**15-keto-PGE2**

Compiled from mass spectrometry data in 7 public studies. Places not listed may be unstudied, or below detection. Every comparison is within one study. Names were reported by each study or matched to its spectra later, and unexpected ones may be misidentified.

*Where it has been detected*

* umbilical cord blood plasma (Homo sapiens) | 1 study
* liver (Homo sapiens) | 1 study
* blood plasma (Homo sapiens) | 1 study
* bronchoalveolar lavage fluid (Macaca mulatta) | 1 study
* left lung (Macaca mulatta) | 1 study
* right lung (Macaca mulatta) | 1 study
* trachea (Macaca mulatta) | 1 study
* adipose tissue (Mus musculus) | 1 study
* blood plasma (Ovis aries) | 1 study
* adipose tissue (Ovis aries) | 1 study

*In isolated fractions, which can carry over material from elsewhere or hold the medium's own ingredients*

* bone marrow-derived macrophages, culture medium (Mus musculus) | 1 study

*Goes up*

* SACM (1%, 3 h) vs untreated, wild type, in supernatants of polarized bone marrow-derived macrophages from female mice (polarization phenotype not specified per column): 7.5-fold (n=4)
* chronic hypoxia vs normoxia, in pulmonary artery of fetal sheep: 5.2-fold (n=6)